# hCG_31253 – HCG31253, isoform CRA_a in Homo sapiens

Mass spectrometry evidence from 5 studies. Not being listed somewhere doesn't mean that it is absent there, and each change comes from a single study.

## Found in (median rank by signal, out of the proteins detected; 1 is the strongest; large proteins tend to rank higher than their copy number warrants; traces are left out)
* T2 cells [#1100 of 4700 (1 study)]
* hTERT-BJ-5ta fibroblasts [#830 of 2300 (1 study)]
* craniopharyngioma [#1400 of 5300 (1 study)]
* coronary artery smooth muscle cells [#1600 of 3600 (2 studies, 1300 to 1800)]